## PA14_50820 Probable esterase, Pseudomonas aeruginosa

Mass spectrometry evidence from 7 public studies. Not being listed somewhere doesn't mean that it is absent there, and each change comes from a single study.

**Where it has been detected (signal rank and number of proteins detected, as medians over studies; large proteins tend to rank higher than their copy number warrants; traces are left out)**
- pellicle biofilm; #410 of 1800 (1 study)
- cultured cells; #850 of 2600 (7 studies, 390 to 1500)

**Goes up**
- Pseudomonas aeruginosa UCBPP-PA14 cells in MOPS minimal medium; nutrient-replete growth vs 48 h nitrogen starvation: 2.2× (n=4)